**At3g10130 – Heme-binding-like protein At3g10130, chloroplastic in Arabidopsis thaliana**

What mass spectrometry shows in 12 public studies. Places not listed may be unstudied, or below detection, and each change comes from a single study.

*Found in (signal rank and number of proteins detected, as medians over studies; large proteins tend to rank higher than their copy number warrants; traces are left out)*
• seed  #1900 of 7800 (1 study)
• leaf  #1700 of 3700 (1 study)
• dry seed  #1600 of 2800 (1 study)
• whole plant  #3400 of 7500 (2 studies, 2400 to 4400)
• seedling  #3200 of 5600 (2 studies, 2500 to 3900)

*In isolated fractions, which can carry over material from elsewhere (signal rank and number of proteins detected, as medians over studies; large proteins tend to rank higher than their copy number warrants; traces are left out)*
• leaf, chloroplasts  #280 of 1400 (1 study)
• leaf, thylakoid membranes  #460 of 2000 (1 study)
• shoot, thylakoids  #580 of 2600 (1 study)

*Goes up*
• whole seedlings of Arabidopsis thaliana Col-0 grown 3 days in the dark | 72 h white light vs 0 h (etiolated) | 2.2-fold (n=3)
• whole seedlings of Arabidopsis thaliana Col-0 grown 3 days in the dark | 96 h white light vs 0 h (etiolated) | 2.5-fold (n=3)
• 8-day-old dark-grown seedlings of Arabidopsis thaliana | lon1-1 mutant vs wild type Col-0 | 2.4-fold (n=3)